Title: TG 66:2

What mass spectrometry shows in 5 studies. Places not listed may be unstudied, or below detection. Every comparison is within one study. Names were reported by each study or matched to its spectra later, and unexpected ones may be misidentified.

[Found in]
- HCT116 cells (Homo sapiens): 1 study
- HEK293T cells (Homo sapiens): 1 study
- lung airways (Mus musculus): 1 study
- inguinal adipose tissue (Mus musculus): 1 study
- perigonadal adipose tissue (Mus musculus): 1 study

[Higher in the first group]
- plasma of female mice with experimental autoimmune encephalomyelitis | lauric acid-rich diet vs normal chow, both with vehicle | 3.1x (n=9)
- human HCT 116 colon carcinoma cells | outer layer of 3D spheroid vs 2D monolayer | 4.8x (n=4)